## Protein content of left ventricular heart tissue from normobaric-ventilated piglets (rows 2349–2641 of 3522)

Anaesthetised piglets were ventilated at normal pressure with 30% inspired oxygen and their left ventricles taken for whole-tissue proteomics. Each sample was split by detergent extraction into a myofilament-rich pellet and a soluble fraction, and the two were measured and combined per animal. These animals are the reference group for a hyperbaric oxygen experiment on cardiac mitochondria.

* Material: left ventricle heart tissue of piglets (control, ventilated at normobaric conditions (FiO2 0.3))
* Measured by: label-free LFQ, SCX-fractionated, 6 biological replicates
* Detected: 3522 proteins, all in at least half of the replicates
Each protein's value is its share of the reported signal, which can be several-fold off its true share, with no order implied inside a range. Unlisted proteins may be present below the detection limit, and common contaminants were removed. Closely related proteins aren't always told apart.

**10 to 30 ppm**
deleted (A0A286ZLC8); deleted (A0A286ZNY6); deleted (A0A286ZWR7); deleted (A0A286ZX08); deleted (A0A287A140); deleted (A0A287ABG2); deleted (A0A287ACR8); Ankyrin-1 (A0A287AI10); L antigen family member 3 (A0A287AKR8); deleted (A0A287ARS0); MOB kinase activator 2 isoform 2 (A0A287AS37); deleted (A0A287BAQ6); deleted (A0A287BCT7); deleted (A0A287BJN7); deleted (A0A287BLP6); deleted (A0A287BM40); Mitotic checkpoint protein BUB3 isoform X1 (Mitotic checkpoint protein BUB3 isoform b) (A0A480MBC5); WD repeat-containing protein 44 (A0A480TKL8); Trans-Golgi network integral membrane protein 2 (A0A5G2QCF0); deleted (A0A5G2QD05); deleted (A0A5G2QP76); deleted (A0A5G2QVT2); deleted (A0A5G2R1F7); deleted (A0A5G2R3B6); deleted (A0A5G2RBM9); deleted (A0A5G2RNG7); deleted (A0A5K1VTT2); L-aminoadipate-semialdehyde dehydrogenase-phosphopantetheinyl transferase (AASDHPPT) [F1SV35]; Actin binding LIM protein family member 2 (ABLIM2) [A0A286ZVM7].
Costars family protein ABRACL (ABRA C-terminal-like protein) (ABRACL) [F1S6Z3]; 3-ketoacyl-CoA thiolase, peroxisomal isoform X1 (3-ketoacyl-CoA thiolase, peroxisomal isoform a) (Acetyl-CoA acyltransferase 1) (ACAA1) [A0A480UJ69]; Acyl-coenzyme A oxidase (ACOX2) [A0A287AAJ9]; Acid phosphatase 2, lysosomal (ACP2) [A0A287BK19]; Acyl-CoA synthetase long chain family member 4 (Long-chain-fatty-acid--CoA ligase 4 isoform X1) (ACSL4) [A0A287BK93]; AFG1 like ATPase (AFG1L) [I3LAD2]; 1-acylglycerol-3-phosphate O-acyltransferase 5 (AGPAT5) [A0A5G2RAZ5]; RAC-alpha serine/threonine-protein kinase (EC 2.7.11.1) (RAC-PK-alpha) (AKT1) [A0A287AR39]; AKT interacting protein (AKT-interacting protein isoform 1) (AKTIP) [A0A480MCK3]; Aldehyde dehydrogenase 1 family member A2 (ALDH1A2) [A0A5G2RN58]; AlkB homolog 3, alpha-ketoglutarate dependent dioxygenase (Alpha-ketoglutarate-dependent dioxygenase alkB homolog 3) (ALKBH3) [A0A287B3Y6]; Protein AMBP (AMBP) [P04366]; Apolipoprotein C-II (Apo-CII) (ApoC-II) (Apolipoprotein C2) (APOC2) [F6PSJ3]; ADP-ribosylation factor (ARF5) [B9V4F0]; ADP ribosylation factor interacting protein 1 (ARFIP1) [A0A287A4N1]; Rho guanine nucleotide exchange factor 2 (ARHGEF2) [B2DCZ9]; Arrestin beta 1 (ARRB1) [F1SUN0]; ASPSCR1 tether for SLC2A4, UBX domain containing (ASPSCR1) [A0A287BCG1]; Argininosuccinate synthase (EC 6.3.4.5) (Citrulline--aspartate ligase) (ASS1) [A0A287AK65]; Atlastin GTPase 3 (Atlastin-3 isoform X2) (ATL3) [A0A5G2QCA3]; Protein ATP1B4 (ATP1B4) [Q9BDK6]; BRISC and BRCA1-A complex member 1 (Mediator of RAP80 interactions and targeting subunit of 40 kDa) (New component of the BRCA1-A complex) (BABAM1) [A0A286ZQV9]; BSD domain containing 1 (BSDC1) [I3L7U1]; Chromosome 6 C1orf122 homolog (C6H1orf122) [A0A287B674]; Complement C8 gamma chain (C8G) [A0A287AFQ4]; Caspase recruitment domain family member 19 (CARD19) [A0A286ZVX0]; Calcium regulated heat stable protein 1 (CARHSP1) [I3LCU9]; Coiled-coil domain-containing protein 43 (CCDC43) [F1RQZ4]; Copper chaperone for superoxide dismutase (CCS) [Q6PWT7].
Scavenger receptor cysteine-rich type 1 protein M130 (CD163) [Q2VL90]; CD99 molecule like 2 (CD99L2) [F1RQ20]; Cyclin dependent kinase 18 (CDK18) [F1S357]; CDK5 regulatory subunit associated protein 3 (CDK5RAP3) [A0A5G2R2E2]; Centromere protein V (CENPV) [A0A5G2R844]; Chimaerin (Chimerin) (CHN1) [A0A5G2QFY0]; Muscarinic acetylcholine receptor M2 (CHRM2) [P06199]; CCHC-type zinc finger nucleic acid binding protein (CNBP) [A0A287A6S5]; 2',3'-cyclic-nucleotide 3'-phosphodiesterase (CNP) (CNPase) (EC 3.1.4.37) (CNP) [A0A287A9L8]; COMM domain-containing protein 1 (COMMD1) [A0A5G2RG44]; COMM domain-containing protein 3 (COMMD3) [F1RVH4]; Coatomer subunit zeta (COPZ1) [A0A287AWH8]; Coronin (CORO1C) [F1RGA9]; coproporphyrinogen oxidase (EC 1.3.3.3) (CPOX) [F1SK95]; Casein kinase I isoform alpha (CSNK1A1) [O19175]; Cysteine and glycine rich protein 1 (CSRP1) [A0A5G2QQY5]; Cystatin C (CST3) [Q0Z8R0]; C-terminal binding protein 1 (CTBP1) [A0A287AM09]; CTP synthase (EC 6.3.4.2) (UTP--ammonia ligase) (CTPS2) [A0A480TY64]; Carboxypeptidase (EC 3.4.16.-) (CTSA) [A0A286ZM50]; Cullin 2 (CUL2) [A0A5G2R828]; DDRGK domain-containing protein 1 (DDRGK1) [F1S8B0]; Trans-1,2-dihydrobenzene-1,2-diol dehydrogenase (DHDH) [F1RIQ4]; Dehydrogenase E1 and transketolase domain containing 1 (DHTKD1) [A0A287ALM2]; DLG associated protein 4 (Disks large-associated protein 4 isoform b) (DLGAP4) [A0A286ZUV1]; DnaJ heat shock protein family (Hsp40) member C5 (DNAJC5) [A0A287B9A0]; Dual specificity phosphatase 28 (DUSP28) [I3L5M7]; Dynein light chain Tctex-type 1 (Dynein light chain Tctex-type 1 isoform 1) (Tctex-type 1 dynein light chain) (DYNLT1) [B8Y650]; Extracellular matrix protein 1 (ECM1) [I3LC64].
Elongation factor like GTPase 1 (EFL1) [A0A5K1U2U1]; enoyl-CoA hydratase (EC 4.2.1.17) (EHHADH) [I3LJ48]; Elastin microfibril interfacer 1 (EMILIN1) [A0A287BH14]; Enolase-phosphatase 1 (ENOPH1) [A0A5G2RAL5]; Glutamyl aminopeptidase (ENPEP) [Q95334]; Ectonucleotide pyrophosphatase/phosphodiesterase 1 (ENPP1) [A0A287B8S2]; Epidermal growth factor receptor pathway substrate 15 like 1 (EPS15L1) [A0A287B5N2]; Exo/endonuclease G (EXOG) [F1SJT1]; Coagulation factor XII (F12) [O97507]; deleted (F1RK57); deleted (F1S4A6); deleted (F1S5F1); deleted (F1S7L8); deleted (F1SUG1); Fas associated factor 1 (FAF1) [A0A5G2QJL7]; Family with sequence similarity 120A (FAM120A) [F1SUD6]; Family with sequence similarity 98 member B (FAM98B) [F1SS16]; Fatty acid synthase (EC 2.3.1.38) (EC 2.3.1.39) (EC 2.3.1.85) (EC 3.1.2.14) (EC 4.2.1.59) (FASN) [I3LC73]; F-box only protein 40 (F-box protein 40) (FBXO40) [F1SPD6]; Ficolin-2 (FCN2/FCN1) [Q29041]; Filamin A interacting protein 1 (Filamin-A-interacting protein 1 isoform X1) (FILIP1) [A0A287A8F1]; Glutamate carboxypeptidase 2 (FOLH1) [O77564]; Follistatin like 1 (FSTL1) [A0A287BP22]; Alpha-L-fucosidase (EC 3.2.1.51) (FUCA2) [F1S715]; GRB2 associated binding protein 1 (GAB1) [K7GMT1]; Trifunctional purine biosynthetic protein adenosine-3 (GART) [I3LP37]; Glutamyl-tRNA(Gln) amidotransferase subunit C, mitochondrial (Glu-AdT subunit C) (EC 6.3.5.-) (GATC) [A0A287AF99]; Guided entry of tail-anchored proteins factor 4 (GET4) [A0A287AWN6]; GDP-L-fucose synthase (EC 1.1.1.271) (GDP-4-keto-6-deoxy-D-mannose-3,5-epimerase-4-reductase) (GFUS) [A0A286ZUK6].
gamma-glutamylcyclotransferase (EC 4.3.2.9) (GGCT) [F1SII1]; Golgi apparatus protein 1 (GLG1) [I3LPL7]; GMP synthase (glutamine-hydrolyzing) (EC 6.3.5.2) (Glutamine amidotransferase) (GMPS) [A0A5G2QZV0]; G protein subunit alpha i1 (GNAI1) [F1SB90]; Golgi integral membrane protein 4 (GOLIM4) [F1SH32]; Glypican 1 (GPC1) [A0A287ATH4]; Glutathione synthetase (GSH-S) (EC 6.3.2.3) (GSS) [A0A5G2QUF4]; Ral transcription factor IIA subunit 1 (GTF2A1) [F1SE01]; Ral transcription factor IIi (GTF2I) [A0A287B4N0]; Beta-glucuronidase (GUSB) [Q4FAT7]; Hexose-6-phosphate dehydrogenase/glucose 1-dehydrogenase (H6PD) [A0A286ZYN1]; Hematopoietic cell-specific Lyn substrate 1 (HCLS1) [A0A5G2R3L7]; Heme-binding protein 1 (HEBP1) [Q5ISC6]; Huntingtin interacting protein 1 (HIP1) [F1RKC0]; Neuron-specific calcium-binding protein hippocalcin (HPCA) [Q06AT1]; isoleucine--tRNA ligase (EC 6.1.1.5) (Isoleucyl-tRNA synthetase) (IARS1) [A0A287AKF4]; Intercellular adhesion molecule 1 (ICAM1) [A0A5G2Q6W7]; Immediate early response 3-interacting protein 1 (IER3IP1) [F1RZY2]; Tyrosine-protein kinase (EC 2.7.10.2) (JAK1) [A0A286ZLI2]; Importin subunit alpha (KPNA6) [A0A287AEI6]; Lactamase beta (LACTB) [F1S089]; leucine--tRNA ligase (EC 6.1.1.4) (Leucyl-tRNA synthetase) (LARS2) [A0A5G2R8T0]; Lactate dehydrogenase D (LDHD) [I3LDY5]; LIM domain and actin binding 1 (LIMA1) [A0A287AGB6]; LIM and calponin homology domains 1 (LIMCH1) [A0A287A3N8]; AAA+ ATPase domain-containing protein (LOC100516390) [A0A287BGU4]; RAB18, member RAS oncogene family (LOC102158400) [A0A287BTC4]; Uncharacterized protein (LOC110259265) [A0A287BIA5]; Leucine rich repeat containing 20 (LRRC20) [A0A5G2RL32].
Leucine zipper transcription factor-like protein 1 (LZTFL1) [F1SNZ1]; Microtubule actin crosslinking factor 1 (MACF1) [A0A287AEG1]; Mitochondrial assembly of ribosomal large subunit 1 (MALSU1) [A0A287A7C5]; Alpha-mannosidase (EC 3.2.1.-) (MAN2B1) [F1SEY1]; Mitogen-activated protein kinase kinase 6 (MAP2K6) [A0A5K1UKA4]; Muscleblind like splicing regulator 1 (MBNL1) [A0A286ZTG2]; Methionine aminopeptidase (EC 3.4.11.18) (METAP1) [A0A480L5Q2]; Methionine aminopeptidase 2 (MAP 2) (MetAP 2) (EC 3.4.11.18) (Initiation factor 2-associated 67 kDa glycoprotein) (Peptidase M) (p67) (p67eIF2) (METAP2) [I3LSP1]; Ubiquitin carboxyl-terminal hydrolase (EC 3.4.19.12) (MINDY1) [A0A287ABN0]; Mannose-P-dolichol utilization defect 1 protein (MPDU1) [F6Q635]; Large ribosomal subunit protein uL1m (MRPL1) [A0A287AF82]; Mitochondrial ribosomal protein L14 (MRPL14) [A0A287BMZ6]; Large ribosomal subunit protein uL16m (39S ribosomal protein L16, mitochondrial) (MRPL16) [F1RI89]; Mitochondrial ribosomal protein L2 (MRPL2) [A0A287A143]; Large ribosomal subunit protein bL28m (39S ribosomal protein L28, mitochondrial) (MRPL28) [A0A286ZTW8]; Mitochondrial ribosomal protein L39 (MRPL39) [A0A287BI43]; Large ribosomal subunit protein mL52 (39S ribosomal protein L52, mitochondrial) (MRPL52) [F1S9B7]; Mitochondrial ribosomal protein L57 (MRPL57) [A0A287BP93]; Mitochondrial ribosomal protein S18A (MRPS18A) [A0A5G2R1G5]; Mitochondrial ribosomal protein S2 (MRPS2) [A0A5G2QIX0]; 39S ribosomal protein S30, mitochondrial (Mitochondrial ribosomal protein S30) (MRPS30) [A0A480QIM3]; 28S ribosomal protein S35, mitochondrial isoform 1 (Mitochondrial ribosomal protein S35) (MRPS35) [F1SG95]; Mitochondrial ribosomal protein S5 (MRPS5) [F1SU66]; DNA mismatch repair protein (MSH6) [A0A287AEU7]; S-methyl-5'-thioadenosine phosphorylase (EC 2.4.2.28) (5'-methylthioadenosine phosphorylase) (MTA phosphorylase) (MTAP) (MTAPase) (MTAP) [F1SNK3]; Mitochondrial translational initiation factor 2 (MTIF2) [A0A287BLH1]; Interferon-induced GTP-binding protein Mx1 (MX1) [P27594]; N-terminal amino-acid N(alpha)-acetyltransferase NatA (EC 2.3.1.255) (NAA10) [K7GRT4]; N-myc downstream regulated 1 (NDRG1) [A0A287BKE2].
Complex I intermediate-associated protein 30, mitochondrial (NADH dehydrogenase [ubiquinone] 1 alpha subcomplex assembly factor 1) (NDUFAF1) [A0A480JPW2]; Nuclear factor 1 (NFIX) [A0A286ZT86]; cysteine desulfurase (EC 2.8.1.7) (NFS1) [B6UV57]; Na(+)/H(+) exchange regulatory cofactor NHE-RF (NHERF2) [B6EAV5]; NIF3-like protein 1 (NIF3L1) [A0A287B238]; tRNA (cytosine(34)-C(5))-methyltransferase (NSUN2) [F1S0R7]; 5'-nucleotidase, cytosolic II (NT5C2) [A0A287BH74]; Cytosolic Fe-S cluster assembly factor NUBP1 (Nucleotide-binding protein 1) (NBP 1) (NUBP1) [A0A5G2RLB6]; Cytosolic Fe-S cluster assembly factor NUBP2 (Nucleotide-binding protein 2) (NBP 2) (NUBP2) [F1RG29]; Oxidized purine nucleoside triphosphate hydrolase (NUDT1) [A0A287AR30]; Nucleoporin 205 (NUP205) [A0A287BLW4]; Nuclear pore complex protein Nup93 (NUP93) [I3LBE6]; O-GlcNAcase (OGA) [A0A286ZKJ7]; 3-oxoacyl-[acyl-carrier-protein] synthase, mitochondrial (EC 2.3.1.41) (OXSM) [F1RS43]; non-specific serine/threonine protein kinase (EC 2.7.11.1) (PAK1) [A0A5G2QRJ6]; Proprotein convertase subtilisin/kexin type 1 inhibitor (PCSK1N) [A0A5G2R3T8]; PDZ and LIM domain protein 3 (PDLIM3) [Q6QGC0]; PDZ and LIM domain 4 (PDZ and LIM domain protein 4) (PDZ and LIM domain protein 4 isoform 1) (PDLIM4) [F1RJV5]; Penta-EF-hand domain containing 1 (PEF1) [A0A287AG15]; phosphorylase kinase (EC 2.7.11.19) (PHKG1) [A0A024BTL2]; Phosphatidylinositol 5-phosphate 4-kinase type-2 beta (PIP4K2B) [A0A480I421]; Phospholipase B-like (EC 3.1.1.-) (PLBD2) [A0A5G2R862]; Phosphoinositide phospholipase C (EC 3.1.4.11) (PLCD1) [I3L7K2]; Pleckstrin homology domain containing A7 (PLEKHA7) [A0A287BSV6]; Pleckstrin homology and FYVE domain containing 1 (PLEKHF1) [F1RNZ0]; Perilipin 5 (PLIN5) [A0A5G2QEF4]; DNA-directed RNA polymerases I, II, and III subunit RPABC3 (POLR2H) [I3LCB2]; NADPH--cytochrome P450 reductase (POR) [P04175]; Phosphopantothenoylcysteine synthetase (PPCS) [F1SF93].
Peptidyl-prolyl cis-trans isomerase (PPIase) (EC 5.2.1.8) (PPIH) [A0A5K1VU77]; Protein phosphatase 1 regulatory subunit 9B (PPP1R9B) [F1RT57]; Serine/threonine-protein phosphatase (EC 3.1.3.16) (PPP3CC) [F1RMA8]; Protein phosphatase 3 regulatory subunit B, alpha (PPP3R1) [A0A5G2QGP8]; Serine/threonine-protein phosphatase (EC 3.1.3.16) (PPP6C) [F2Z5N6]; Protein phosphatase 6 regulatory subunit 2 (PPP6R2) [A0A286ZKZ5]; Protein phosphatase 6 regulatory subunit 3 (PPP6R3) [F1RY63]; Protein phosphatase (EC 3.1.3.16) (PPTC7) [F1RNM7]; Prickle planar cell polarity protein 4 (PRICKLE4) [A0A287BEP4]; Protein kinase C (EC 2.7.11.13) (PRKCA) [F1RV14]; Vitamin K-dependent protein C (PROC) [Q9GLP2]; Peroxiredoxin like 2A (PRXL2A) [A0A287ACV7]; Proteasome activator complex subunit 3 (PSME3) [P61291]; Polypyrimidine tract binding protein 3 (Polypyrimidine tract-binding protein 3 isoform 3) (PTBP3) [A0A288CFU5]; Ras-related protein Rab-1A (RAB1A) [Q52NJ2]; Rab3 GTPase-activating protein catalytic subunit (RAB3GAP1) [F1S0D4]; Rabaptin, RAB GTPase binding effector protein 1 (RABEP1) [A0A287B9H8]; Geranylgeranyl transferase type-2 subunit alpha (RABGGTA) [A5A779]; Ran GTPase activating protein 1 (RANGAP1) [A0A5G2R6N4]; Ras-related protein Rap-2 (RAP2C) [I3LH60]; Ras interacting protein 1 (RASIP1) [I3LIC8]; RNA-binding protein 4B (RBM4B) [Q06AT9]; RNA-binding protein 8A (RBM8A) [I3LI59]; Protein RER1 (RER1) [A0A286ZVB9]; Ras homolog family member C (RHOC) [A0A5G2QN15]; Synembryn (Protein Ric-8) (RIC8A) [F1RGD0]; RING-type E3 ubiquitin transferase (EC 2.3.2.27) (RNF126) [A0A287B425]; Ro60, Y RNA binding protein (RO60) [A0A287B6J4]; Ribonuclease P/MRP subunit p38 (RPP38) [I3LCJ7].
Ribonucleoside-diphosphate reductase (EC 1.17.4.1) (RRM1) [A0A5G2QLB4]; Ribosomal L1 domain containing 1 (Ribosomal L1 domain-containing protein 1) (RSL1D1) [A0A481ARY0]; RUN and FYVE domain containing 1 (RUFY1) [A0A5G2QEU1]; RWD domain containing 1 (RWDD1) [F1RX91]; Secernin 2 (SCRN2) [A0A5G2QKI6]; Selenoprotein H (SELENOH) [A0A287AF08]; Selenoprotein M (SELENOM) [I3LF57]; SUMO peptidase family member, NEDD8 specific (Sentrin-specific protease 8) (SENP8) [I3L5H4]; Splicing factor 3B subunit 1 isoform 1 (Splicing factor 3b subunit 1) (SF3B1) [A0A286ZHW0]; Sarcoglycan epsilon (SGCE) [A0A287AY43]; SH3 domain-binding glutamic acid-rich-like protein (SH3BGRL3) [A0A286ZWS0]; Serine hydroxymethyltransferase (EC 2.1.2.1) (SHMT2) [A0A5G2R9A2]; SLA class II histocompatibility antigen, DQ haplotype D alpha chain (SLA-DQA1) [P15981]; N-lysine methyltransferase SMYD2 (SMYD2) [C3RZA1]; Vacuolar-sorting protein SNF8 (SNF8) [I3L6X7]; Spartin (SPART) [I3LMW6]; Serine and arginine rich splicing factor 5 (SRSF5) [A0A286ZX74]; Serine/threonine kinase 38 like (STK38L) [I3LN61]; Striatin 3 (Striatin-3 isoform 2) (STRN3) [A0A287BPF1]; Syntaxin 16 (Syntaxin-16 isoform a) (STX16) [A5GFT5]; Synapse-associated protein 1 (SYAP1) [A0A287AX76]; TBC1 domain family member 4 (TBC1D4) [A0A5G2QLE5]; Treacle ribosome biosis factor 1 (TCOF1) [A0A5G2R479]; Thiamine-triphosphatase (ThTPase) (EC 3.6.1.28) (THTPA) [F1SS41]; TP53 induced glycolysis regulatory phosphatase (TIGAR) [F1SKZ0]; Transmembrane 9 superfamily member (TM9SF1) [F1SGN4]; GOLD domain-containing protein (TMED2) [F2Z501]; Transmembrane protein 126A (Transmembrane protein 126A isoform 1) (TMEM126A) [I3LJK4]; Cell cycle control protein (TMEM30A) [A0A287A5T0].
Tropomodulin 3 (TMOD3) [A0A287A5S6]; Thioredoxin-related transmembrane protein 2 (Thioredoxin domain-containing protein 14) (TMX2) [A0A5G2QEH9]; Tetratricopeptide repeat and ankyrin repeat containing 1 (TRANK1) [F1RRD4]; Thyroid hormone receptor interactor 6 (TRIP6) [I3LCI1]; tRNA (adenine(58)-N(1))-methyltransferase non-catalytic subunit TRM6 (tRNA(m1A58)-methyltransferase subunit TRM6) (TRMT6) [F1SBM2]; Sulfurtransferase (TSTD3) [A0A287B020]; Tetratricopeptide repeat domain 1 (Tetratricopeptide repeat protein 1) (TTC1) [A0A287AVJ6]; Tubulin beta chain (TUBB3) [A0A5G2R693]; Thioredoxin domain containing 9 (Thioredoxin domain-containing protein 9) (TXNDC9) [F1STE6]; Ubiquitin-like modifier-activating enzyme 5 (UFM1-activating enzyme) (UBA5) [A0A287ATP9]; Ubiquitin like modifier activating enzyme 6 (UBA6) [F1RVE8]; Ubiquitin associated protein 2 like (UBAP2L) [A0A287BRL3]; Ubiquitin conjugation factor E4 (EC 2.3.2.27) (RING-type E3 ubiquitin transferase E4) (UBE4B) [F1RIG2]; Ubiquitin-like protein 5 (UBL5) [B4F450]; E3 ubiquitin-protein ligase (EC 2.3.2.27) (UBR3) [F1S1V0]; Ubiquitin protein ligase E3 component n-recognin 4 (UBR4) [F1SUQ5]; UBX domain protein 6 (UBXN6) [A0A287AXN7]; Ubiquitin recognition factor in ER associated degradation 1 (UFD1) [F1RK61]; Ubiquinol-cytochrome c reductase complex assembly factor 1 (UQCC1) [A0A5G2QI23]; Ubiquitin carboxyl-terminal hydrolase (EC 3.4.19.12) (USP13) [F1SGC5]; Utrophin (UTRN) [A0A5G2R557]; VPS37A subunit of ESCRT-I (VPS37A) [A0A480VRF7]; VPS37B subunit of ESCRT-I (VPS37B) [F1REY0]; vesicle-fusing ATPase (EC 3.6.4.6) (VPS4B) [A0A287BA12]; Wiskott-Aldrich syndrome protein family member (WASP family protein member) (WASF2) [F1STN6]; WW domain binding protein 2 (WBP2) [I3LC26]; WD repeat domain 37 (WDR37) [A0A287AV75]; WD repeat domain, phosphoinositide interacting 1 (WIPI1) [A0A5G2QUZ7]; YTH domain-containing family protein (YTHDF3) [A0A287B6U9].
Zinc finger AN1-type containing 5 (Zinc finger protein 216) (ZFAND5) [A4U9C9]; Sjoegren syndrome/scleroderma autoantigen 1 isoform 1 (Zinc ribbon domain containing 2) (ZNRD2) [F1RRI4]; Zinc finger Ran-binding domain-containing protein 2 (ZRANB2) [Q19QU3].